# isaB Immunodominant staphylococcal antigen B in Staphylococcus aureus

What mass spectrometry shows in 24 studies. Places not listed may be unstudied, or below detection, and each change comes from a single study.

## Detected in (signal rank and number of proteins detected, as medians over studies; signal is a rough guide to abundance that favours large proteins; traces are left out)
  cultured cells — rank 380 of 1400 (19 studies, middle half 140 to 500)

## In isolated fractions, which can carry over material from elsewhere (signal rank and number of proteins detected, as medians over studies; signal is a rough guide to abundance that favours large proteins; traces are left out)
  cultured cells, culture medium — rank 56 of 950 (2 studies, 51 to 62)
  cultured cells, cell surface — rank 50 of 540 (2 studies, 45 to 54)

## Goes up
  Staphylococcus aureus NCTC8325 cultures in Mueller-Hinton broth; stationary phase vs exponential phase: 13-fold (n=4)
  ciprofloxacin-resistant Staphylococcus aureus (strain NCTC 8325 background); A549 cell infection environment vs TSB medium: 3-fold (n=3)
  ciprofloxacin-sensitive Staphylococcus aureus (strain NCTC 8325 background); A549 cell infection environment vs TSB medium: 1.6-fold (n=3)
  Staphylococcus aureus USA300 JE2 strains grown in Mueller-Hinton broth; monensin-resistant mutant 1 vs susceptible parent strain: 2.4-fold (n=2)
  cells of Staphylococcus aureus USA300 LAC grown in TSB; 6 h vs 3 h of growth: 3.5-fold (n=4)
  cells of Staphylococcus aureus USA300 LAC grown in TSB; 16 h vs 3 h of growth: 5.8-fold (n=4)
  secreted proteins from Staphylococcus aureus USA300 LAC cultures grown in TSB; 6 h vs 3 h of growth: 4.2-fold (n=4)
  Staphylococcus aureus JE2 (MRSA) cultures grown on agar; growth in milk vs growth on BHI: 3.1-fold (n=5)
  Staphylococcus aureus JE2 (MRSA) cultures grown on agar; growth in milk vs growth on bovine serum: 15-fold (n=5)
  Staphylococcus aureus NCTC 8325 bacteria adhered to 3D-printed Ti-6Al-4V ELI surfaces for 8 h; TiO2 nanotube surface vs plain 3D-printed titanium surface: 1.6-fold (n=3)

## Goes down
  Staphylococcus aureus Newman cells recovered from titanium discs after 24 h; nanopillar surface NW-850-5 vs smooth titanium control surface: 3.5-fold (n=3)
  secreted proteins (TCA-precipitated culture supernatant) of Staphylococcus aureus USA300 LAC grown in TSB for 5 h; xdrA mutant vs wild type, mid-exponential phase (5 h): 3.3-fold (n=3)
  secreted proteins (TCA-precipitated culture supernatant) of Staphylococcus aureus USA300 LAC grown in TSB for 15 h; xdrA mutant vs wild type, stationary phase (15 h): 7.6-fold (n=3)
  Staphylococcus aureus USA300 JE2 strains grown in Mueller-Hinton broth; monensin-resistant mutant 4 vs susceptible parent strain: 2.4-fold (n=2)
  Staphylococcus aureus NCTC 8325 cultures in stationary growth phase; 3.13 µM I16 vs DMSO, stationary phase: 1.9-fold (n=3)
  Staphylococcus aureus USA300 LAC wild-type cells grown in TSB; 500 µM 2,2-dipyridyl (6 h) vs untreated: 2.1-fold (n=3)
  Staphylococcus aureus USA300 Lac (JE2) cells; 6 µM L15 (5 h) vs DMSO: 5.5-fold (n=4)
  culture supernatant (secretome) of methicillin-resistant Staphylococcus aureus MRSA-1369 grown in chemically defined medium; SS1045B (0.5 uM, 18 h) vs DMSO vehicle: 3.6-fold (n=3)
  Staphylococcus aureus JE2 (MRSA) cultures grown on agar; growth on bovine serum vs growth on BHI: 3.7-fold (n=5)